Tumor necrosis factor receptor superfamily member 1A (Tnfrsf1a), Mus musculus

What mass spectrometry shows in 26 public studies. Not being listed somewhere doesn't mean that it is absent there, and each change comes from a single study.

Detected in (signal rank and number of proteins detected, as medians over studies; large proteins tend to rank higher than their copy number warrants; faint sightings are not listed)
  cerebrospinal fluid; rank 920 of 1900 (3 studies, 660 to 1000)
  urine; rank 1100 of 2000 (1 study)
  hepatoma cells; rank 4800 of 8600 (1 study)
  ML-1 cells; rank 4400 of 7000 (1 study)
  colon; rank 5000 of 8800 (1 study)
  kidney; rank 4700 of 6800 (1 study)
  embryonic fibroblasts; rank 5700 of 8800 (1 study)
  Hepa 1-6 cells; rank 5400 of 7800 (1 study)
  MIN6 cells; rank 5800 of 8300 (1 study)

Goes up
  insulin (10 nM, 6 h) vs untreated — conditioned serum-free medium of differentiated C2C12 myotubes — 2.2× (n=5)
  DSS colitis day 10 vs healthy — decellularized extracellular matrix of colon from mice — 2× (n=5)
  wild-type C. rodentium-attached cells (6 dpi) vs uninfected — EpCAM+ colonic epithelial cells sorted from distal colon of C57BL/6 mice — 2.7× (n=3)
  CRM12 C. rodentium-attached cells (6 dpi) vs uninfected — EpCAM+ colonic epithelial cells sorted from distal colon of C57BL/6 mice — 2.1× (n=3)
  wild-type Citrobacter rodentium infection vs uninfected — intestinal epithelial cells isolated from the colon of mice — 2.4× (n=2)
  ischemia-reperfusion injury vs sham, both on control diet — kidney of male mice — quantified only in IRI control diet (n=3)
  C26 tumour-bearing cachexia vs PBS control, both vehicle-treated — liver of adult male CD2F1 mice — 1.9× (n=4)
  bafilomycin A1 vs mock — MutuDC dendritic cell line from mouse — quantified only in BafA1 (n=3)
  DMXAA (4 h) vs DMSO — serum-free conditioned medium of mouse RAW264.7 macrophage cells — 1.5× (n=3)

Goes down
  trametinib plus nintedanib (3 days) vs untreated — secreted proteins in concentrated culture supernatant of mouse 9091 pancreatic cancer cells — 6.2× (n=3)
  trametinib plus nintedanib (7 days) vs untreated — secreted proteins in concentrated culture supernatant of mouse 9091 pancreatic cancer cells — 5.5× (n=3)
  pexidartinib (PLX3397) microglia depletion vs untreated control — cerebrospinal fluid of 3-month-old C57BL/6J mice — 1.7× (n=9)
  medium from Atg7 knockout adipocytes vs medium from wild type adipocytes, both on high-fat diet — medium conditioned for 24 h by gonadal white adipose tissue adipocytes from high-fat-diet-fed mice — 2.1× (n=4)
  LPS (24 h) vs untreated, in wild type cells — immortalized adult-derived mouse microglial (IMG) cells — 1.7× (n=3)
  NPLC0393 vs no NPLC0393, both with CCl4 — liver of male C57BL/6 mice — 1.3× (n=3)
  BB94 vs DMSO — conditioned medium of cultured pancreatic cancer cells derived from KPCP mouse tumors — quantified only in DMSO (n=3)
  24 h 2D culture of primary hepatocytes vs whole liver — primary hepatocytes isolated from liver of adult male C57BL/6NTac mice and 2D-cultured vs liver of adult male C57BL/6NTac mice — 2.7× (n=8)

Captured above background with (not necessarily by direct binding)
  TMEM192-3xHA anti-HA LysoIP vs untagged background, cells without human APOE — anti-HA lysosome immunoprecipitates from mouse Neuro-2a neuroblastoma cells — 11× (n=3)
  TMEM192-3xHA anti-HA LysoIP vs untagged background, cells expressing human APOE3 — anti-HA lysosome immunoprecipitates from mouse Neuro-2a neuroblastoma cells — 38× (n=3)
  TMEM192-3xHA anti-HA LysoIP vs untagged background, cells expressing human APOE4 — anti-HA lysosome immunoprecipitates from mouse Neuro-2a neuroblastoma cells — 11× (n=3)